## CL 18:2_22:6_18:2_22:6

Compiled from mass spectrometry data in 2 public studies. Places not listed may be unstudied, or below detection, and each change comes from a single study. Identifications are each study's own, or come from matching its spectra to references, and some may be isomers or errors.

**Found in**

skeletal muscle (Mus musculus) | 1 study
heart (Mus musculus) | 1 study

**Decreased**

R92W-TnT mutant vs control, in hearts of mice: 3-fold (n=8)
Fads2 knockout vs wild type, in skeletal muscle of 8-10 week old male C57BL/6J mice: 8.2-fold (n=3)